# spuI Glutamylpolyamine synthetase, Pseudomonas putida

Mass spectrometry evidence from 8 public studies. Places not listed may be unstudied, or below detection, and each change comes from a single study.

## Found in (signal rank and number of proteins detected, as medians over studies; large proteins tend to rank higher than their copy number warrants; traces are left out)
cultured cells [no. 710 of 2100 (8 studies, middle half 580 to 810)]

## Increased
isoprenol vs no isoprenol, in Pseudomonas putida KT2440 strain HGL0500 cultured in M9 glucose medium: 1.5× (n=3)
CRISPRi PP_0812+PP_0813+PP_1317 vs control strain, in Pseudomonas putida KT2440 CRISPRi strains engineered for isoprenol production: 1.5× (n=3)
CRISPRi PP_0812+PP_0813+PP_4189 vs control strain, in Pseudomonas putida KT2440 CRISPRi strains engineered for isoprenol production: 1.6× (n=3)

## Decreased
CRISPRi PP_0814+PP_0815+PP_1506 vs control strain, in Pseudomonas putida KT2440 CRISPRi strains engineered for isoprenol production: 2.1× (n=3)